## APEH (Acylamino-acid-releasing enzyme), Bos taurus

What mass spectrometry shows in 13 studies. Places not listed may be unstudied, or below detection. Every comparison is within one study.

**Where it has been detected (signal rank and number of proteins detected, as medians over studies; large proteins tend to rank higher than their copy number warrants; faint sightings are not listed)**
  oocytes — no. 140 of 560 (1 study)
  8-12 cell embryo — no. 240 of 1600 (1 study)
  4-6 cell embryo — no. 340 of 1600 (1 study)
  kidney — no. 640 of 5200 (1 study)
  liver — no. 260 of 720 (1 study)
  rumen epithelium — no. 550 of 3000 (1 study)
  arcuate nucleus — no. 850 of 4300 (1 study)
  submandibular gland — no. 1000 of 3100 (1 study)
  anterior pituitary — no. 1400 of 3800 (1 study)
  MDBK cells — no. 1500 of 3100 (1 study)
  testis — no. 1800 of 4400 (1 study)
  MDBK cells (Bos taurus with Caprine alphaherpesvirus 1) — no. 1600 of 3100 (1 study)

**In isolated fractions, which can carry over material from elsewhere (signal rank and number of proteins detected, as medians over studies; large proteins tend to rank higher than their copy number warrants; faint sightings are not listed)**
  ovarian medulla, decellularized extracellular matrix — no. 590 of 2200 (1 study)

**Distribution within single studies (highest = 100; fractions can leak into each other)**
  ovarian medulla decellularized extracellular matrix 100, oviduct decellularized extracellular matrix 54, ovarian cortex decellularized extracellular matrix 43, endometrium decellularized extracellular matrix 43

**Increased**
  conventional differentiation medium vs undifferentiated myoblasts in myoblast medium — primary bovine myoblast lines derived from skeletal muscle and expanded in culture — 1.8× (n=2)

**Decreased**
  heat inactivation after EV depletion vs no heat inactivation — small extracellular vesicles isolated by ultracentrifugation from foetal bovine serum — 2.6× (n=3)

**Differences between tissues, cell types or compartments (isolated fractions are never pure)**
  ovarian cortex vs ovarian medulla — Bos taurus decellularized extracellular matrix — 2.2× lower (n=10)